# Glycine max 26S proteasome non-ATPase regulatory subunit 2 homolog (LOC100777078) [I1LS70]

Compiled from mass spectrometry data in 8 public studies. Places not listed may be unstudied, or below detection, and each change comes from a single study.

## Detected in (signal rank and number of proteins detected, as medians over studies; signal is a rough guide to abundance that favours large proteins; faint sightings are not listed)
root [rank 130 of 5500 (1 study)]
leaf [rank 440 of 1900 (3 studies, 360 to 540)]
tofu [rank 390 of 1300 (1 study)]
miso (microbial community with Glycine max) [rank 550 of 1200 (1 study)]
radicle [rank 1900 of 3100 (1 study)]
seed [rank 2300 of 3500 (1 study)]
alternative protein food [rank 2700 of 4300 (1 study)]